# URB2 – URB2 ribosome biogenesis homolog in Gallus gallus

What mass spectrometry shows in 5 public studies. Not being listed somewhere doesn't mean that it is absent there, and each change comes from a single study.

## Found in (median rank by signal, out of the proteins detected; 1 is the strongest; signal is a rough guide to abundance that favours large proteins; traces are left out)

- DT40 cells: #1600 of 5100 (2 studies, 980 to 2200)
- midbrain: #3600 of 5800 (1 study)
- chondrogenic micromass culture: #3700 of 5900 (1 study)

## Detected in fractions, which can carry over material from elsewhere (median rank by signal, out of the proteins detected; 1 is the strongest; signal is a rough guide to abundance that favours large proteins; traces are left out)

- cultured cells, chromosome scaffold: #56 of 300 (1 study)
- DT40 cells, chromatin: #1000 of 5700 (1 study)